**Homo sapiens MZT1 – Mitotic-spindle organizing protein 1 [Q08AG7]**

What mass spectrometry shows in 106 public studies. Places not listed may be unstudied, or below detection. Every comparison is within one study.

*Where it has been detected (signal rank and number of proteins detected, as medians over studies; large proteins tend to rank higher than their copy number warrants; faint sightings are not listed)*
- cholangiocytes | rank 1500 of 7500 (1 study)
- germinal vesicle oocytes | rank 1700 of 6000 (1 study)
- 2-cell embryo | rank 1700 of 6100 (1 study)
- iPSC-derived macrophages | rank 2400 of 9100 (1 study)
- mobilized peripheral blood CD34+ cells | rank 2500 of 8300 (1 study)
- HMEC-1 cells | rank 1700 of 3300 (1 study)
- iPSC-derived dopaminergic neurons | rank 2800 of 8800 (1 study)
- HEK293 cells | rank 3000 of 8500 (8 studies, middle half 2500 to 3300)
- MelJuSo cells | rank 2700 of 6700 (1 study)
- leukemic stem/progenitor cells | rank 3100 of 7800 (1 study)
- blastocyst | rank 2700 of 5800 (1 study)
- Flp-In 293 cells | rank 3200 of 7700 (1 study)
- BeWo b30 cells | rank 2300 of 4000 (1 study)
- MEG-01 cells | rank 3300 of 7400 (1 study)
- PSN1 cells | rank 3700 of 8900 (1 study)
- MD55A3 cells | rank 3500 of 7700 (1 study)
- QBI-293 cells | rank 3400 of 7000 (1 study)
- breast | rank 3500 of 7300 (1 study)
- BEAS-2B cells | rank 3000 of 5200 (2 studies, 1100 to 4800)
- A375 cells | rank 3400 of 6500 (2 studies, 3000 to 3700)
- peripheral blood mononuclear cells | rank 3400 of 6600 (1 study)
- cancer cell lines | rank 3500 of 6600 (1 study)
- lymphoma cell lines | rank 4100 of 9100 (1 study)
- HEK293 Flp-In cells | rank 4000 of 8400 (1 study)
- A2780 cells | rank 3700 of 7300 (1 study)
- neutrophils | rank 3100 of 5000 (1 study)
- MM.1S cells | rank 3400 of 6200 (2 studies)
- AMO-1 cells | rank 3200 of 5300 (1 study)
- HEK293T cells | rank 3700 of 7100 (10 studies, middle half 2600 to 4800)
- BT-474 cells | rank 4000 of 8000 (2 studies, 3500 to 4400)
- HUVEC-CS cells | rank 3500 of 5900 (1 study)
- HMC3 cells | rank 4100 of 8200 (1 study)
- MV4-11 cells | rank 4100 of 8400 (2 studies, 4100 to 4200)
- medulloblastoma | rank 3800 of 7200 (1 study)
- THP-1 cells | rank 3300 of 5200 (2 studies, 2300 to 4300)
- cancer-associated fibroblasts | rank 3700 of 6400 (1 study)
- RPE-1 cells | rank 3100 of 4600 (1 study)
- Jurkat cells | rank 3900 of 7200 (6 studies, 1800 to 5800)
- SW1463 cells | rank 4300 of 8600 (1 study)
- K562 cells | rank 3900 of 7100 (3 studies, 2100 to 4100)
- induced pluripotent stem cells | rank 4500 of 8700 (2 studies, 3900 to 5000)
- PC-3 cells | rank 4400 of 8300 (2 studies, 3800 to 5000)
- SK-N-BE(2) cells | rank 4200 of 7600 (1 study)
- SH-SY5Y cells | rank 4100 of 7000 (6 studies, 2100 to 5200)
- cerebral organoids | rank 4400 of 7800 (1 study)
- 1321N1 cells | rank 5200 of 11000 (1 study)
- skin organoid epidermis | rank 4200 of 7100 (1 study)
- synovial fibroblasts | rank 4000 of 6000 (1 study)
- HCT116 cells | rank 4100 of 6300 (5 studies, 1900 to 6900)
- MCF-7 cells | rank 4500 of 7400 (3 studies, 2900 to 4800)
- U937 cells | rank 4100 of 6400 (1 study)
- LNCaP cells | rank 4900 of 8800 (1 study)
- umbilical vein endothelial cells | rank 4300 of 6500 (1 study)
- GAMG cells | rank 4600 of 7400 (1 study)
- iPSC-derived cardiomyocytes | rank 5800 of 11000 (1 study)
- NCI-H660 cells | rank 5300 of 9500 (1 study)
- U2OS cells | rank 4900 of 7800 (4 studies, 4600 to 5900)
- colorectal tumor | rank 5500 of 10000 (1 study)
- kidney endothelial cells | rank 5200 of 8500 (1 study)
- lung endothelial cells | rank 5200 of 8500 (1 study)
- HaCaT cells | rank 5300 of 9000 (2 studies, 5300 to 5400)
- OPM-2 cells | rank 5100 of 8100 (1 study)
- HUVEC | rank 5300 of 8900 (2 studies, 5300 to 5400)
- aortic endothelial cells | rank 5200 of 8600 (1 study)
- brain endothelial cells | rank 5300 of 8500 (1 study)
- LS180 cells | rank 6000 of 11000 (1 study)
- cardiac endothelial cells | rank 5300 of 8400 (1 study)
- A549 cells | rank 5200 of 8200 (3 studies, 4700 to 5300)
- HT-29 cells | rank 5600 of 9400 (2 studies, 5300 to 6000)
- LP-1 cells | rank 5300 of 8100 (1 study)
- DLD-1 cells | rank 5700 of 9300 (2 studies, 5400 to 6000)
- SNU-C5 cells | rank 5400 of 8000 (1 study)
- blood outgrowth endothelial cells | rank 5600 of 8300 (1 study)
- SNU-C5 cells (Homo sapiens with Escherichia coli) | rank 5800 of 9100 (1 study)
- liver endothelial cells | rank 5600 of 8400 (1 study)
- HepG2 cells | rank 5900 of 9000 (2 studies, 5400 to 6400)
- lentoid bodies | rank 5900 of 8700 (1 study)
- Huh7 cells | rank 6600 of 10000 (2 studies, 6200 to 7000)
- MDA-MB-468 cells | rank 6700 of 11000 (1 study)
- SK-MEL-28 cells | rank 7500 of 11000 (1 study)

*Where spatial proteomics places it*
- cytosol, including cytoskeleton | HCC827 cells, NCI-H322 cells, U251 cells
- cytosol | NCI-H1568 cells, NCI-H2009 cells, NCI-H727 cells

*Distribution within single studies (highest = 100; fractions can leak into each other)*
- haematopoietic and lymphoid cancer cell lines 100, bone cancer cell lines 92, large intestine cancer cell lines 69, prostate cancer cell lines 67, down to thyroid cancer cells 33
- HCC1937 cells 100, MDA-MB-468 cells 66, HCC1599 cells 61, MDA-MB-231 cells 59, down to HCC2157 cells 35

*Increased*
- auxin-induced UPF1 depletion (18 h) vs DMSO, in human HCT116 cells with auxin-inducible degron-tagged UPF1: 1.8-fold (n=5)
- abasic-modified miR-34a vs negative control siRNA, in human HEK293T cells: 1.4-fold (n=5)
- MG132 vs DMSO in cysteine-free medium, in human HEK293T cells: 1.6-fold (n=4)
- JC polyomavirus infection (day 28) vs mock infection, in small extracellular vesicles from the supernatant of human iPSC-derived astrocytes: 2.4-fold (n=4)
- cisplatin-resistant vs cisplatin-sensitive, in human MDA-MB-231 triple-negative breast cancer cells: 2.2-fold (n=3)
- 5 uM brequinar (7 days) vs DMSO, in human PaTu-8902 pancreatic cancer cells: 1.3-fold (n=3)

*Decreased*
- ITM2B knockdown vs control, in migrasomes purified from human 786-O renal carcinoma cells: 2-fold (n=3)
- triple-negative breast tumor vs matched adjacent non-tumor tissue, in surgically resected breast tissue from patients with triple-negative breast cancer: 1.9-fold (n=9)
- embryoid body differentiation vs undifferentiated stem cells, in embryoid bodies differentiated from human HS980 embryonic stem cells vs human HS980 embryonic stem cells: 1.3-fold (n=3)
- invasive carcinoma vs FOXJ1-negative epithelium, in laser-microdissected epithelial cells from human fallopian tube lesions and high-grade serous carcinoma: 2.2-fold (n=6)
- sodium butyrate (0.5 mM, 5 days) vs undifferentiated, in human HL-60 clone 15 cells: 2.2-fold (n=4)
- narciclasine (24 h) vs DMSO, in human HMC3 microglial cells: 1.5-fold (n=3)
- day 7 of differentiation vs day 0 iPSCs, in human Ff-I01 iPSCs differentiated into hepatocyte-like cells in 2D culture: 1.6-fold (n=3)
- day 9 of differentiation vs day 0 iPSCs, in human Ff-I01 iPSCs differentiated into hepatocyte-like cells in 2D culture: 1.6-fold (n=3)
- day 11 of differentiation vs day 0 iPSCs, in human Ff-I01 iPSCs differentiated into hepatocyte-like cells in 2D culture: 1.5-fold (n=3)
- day 13 of differentiation vs day 0 iPSCs, in human Ff-I01 iPSCs differentiated into hepatocyte-like cells in 2D culture: 2.1-fold (n=3); this study has 2 more such comparisons
- palbociclib (7 days) vs DMSO, in serum-containing medium, in human MDA-MB-231 breast cancer cells: 1.4-fold (n=2)
- 500 nM brequinar (7 days) vs DMSO, in human PaTu-8902 pancreatic cancer cells: 1.6-fold (n=3)

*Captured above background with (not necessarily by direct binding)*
- FLAG-MAPK1 pull-down vs empty vector pull-down, in anti-FLAG pull-downs from human HCT116 colon cancer cells: 5.5-fold (n=6)
- GFP-TRIB3 N-terminal deletion pull-down vs GFP alone, in anti-GFP pull-downs from human HEK293T cells transiently expressing GFP-fusion proteins: 6.5-fold (n=3)
- FLAG-MAPK1 pull-down vs empty vector pull-down, in anti-FLAG pull-downs from human HKE3 colon cancer cells: 3.2-fold (n=6)

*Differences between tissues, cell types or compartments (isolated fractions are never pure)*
- nucleus vs cytosol, resting cells, in Homo sapiens CD4+ T cells: 2.8-fold lower (n=3)
- membrane/organelle fraction vs cytosol, resting cells, in Homo sapiens CD4+ T cells: 2.4-fold lower (n=3)

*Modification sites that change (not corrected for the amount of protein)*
- K75 ubiquitination (GlyGly-Lys) (Q08AG7): SARS-CoV-2 infection (24 h) vs mock, in human A549-ACE2 cells: 2-fold lower (n=4)